Serpin domain-containing protein (srp-7), Caenorhabditis elegans

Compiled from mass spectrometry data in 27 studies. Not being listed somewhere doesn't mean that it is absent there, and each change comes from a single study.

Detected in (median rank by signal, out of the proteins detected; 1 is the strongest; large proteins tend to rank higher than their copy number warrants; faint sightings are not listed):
- young adult [no. 570 of 4900 (3 studies, 480 to 1800)]
- whole worm [no. 360 of 1400 (1 study)]
- whole organism [no. 660 of 3800 (7 studies, 310 to 1200)]
- adult worm [no. 490 of 1900 (1 study)]
- dauer larva [no. 770 of 3100 (1 study)]
- whole animal [no. 1100 of 4700 (4 studies, 430 to 2900)]
- larva [no. 1100 of 3300 (1 study)]
- whole body [no. 1700 of 5100 (4 studies, 910 to 2600)]
- L4 larva [no. 1100 of 1700 (1 study)]
- embryo [no. 1100 of 1900 (1 study)]
- gonad [no. 1400 of 2500 (1 study)]

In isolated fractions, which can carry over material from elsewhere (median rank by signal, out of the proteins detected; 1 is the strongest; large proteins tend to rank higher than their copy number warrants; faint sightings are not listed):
- whole-animal lysate, soluble fraction [no. 420 of 4000 (1 study)]
- whole-animal lysate, insoluble fraction [no. 690 of 2700 (1 study)]
- whole animal, insoluble fraction [no. 1100 of 3900 (1 study)]

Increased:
- adult day 10 vs adult day 1 [single whole adult Caenorhabditis elegans worms]: 5.9× (n=10)
- adult day 5 vs adult day 1 [single whole adult Caenorhabditis elegans worms]: 2.9× (n=11)
- adult day 10 vs adult day 5 [single whole adult Caenorhabditis elegans worms]: 1.8× (n=10)
- UV-B (60 mJ/cm2, 6 h) vs mock treatment [whole L1 larvae of Caenorhabditis elegans lin-52(n771) mutants]: 1.7× (n=5)
- added Sip1 vs no added chaperone [insoluble fraction of lysate from non-synchronized hsp-17 deletion Caenorhabditis elegans heated at 37 °C]: 1.6× (n=4)
- day 5 vs day 1 of adulthood, wild type [whole adult C. elegans worms]: 1.8× (n=4)
- day 15 vs day 1 of adulthood, wild type [whole adult C. elegans worms]: 2× (n=4)
- adult day 12 vs adult day 2, both control RNAi [whole adult Caenorhabditis elegans worms fed E. coli HT115]: 2.3× (n=5)

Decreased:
- mobility class C vs mobility class A [single whole aged Caenorhabditis elegans worms]: 2.2× (n=10)
- mobility class C vs mobility class B [single whole aged Caenorhabditis elegans worms]: 2.2× (n=10)
- cisplatin (300 ug/ml, 6 h) vs untreated, in sek-1 mutants [1-day-old adult Caenorhabditis elegans sek-1 mutant worms]: 1.9× (n=4)

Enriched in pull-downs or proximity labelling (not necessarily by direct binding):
- Hsp16.2 pull-down vs pre-immune serum control, at 20 °C [antiserum co-immunoprecipitations from lysate of mixed-stage Caenorhabditis elegans worms]: 2.3× (n=3)
- TurboID::NPP-14 pull-down vs TurboID::PIE-1 3'UTR control [TurboID proximity-labelling pull-downs from adult Caenorhabditis elegans]: 2.2× (n=3)

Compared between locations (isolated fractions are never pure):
- gonad vs intestine, tissue pooled from five worms [Caenorhabditis elegans]: 3.5× higher (n=4)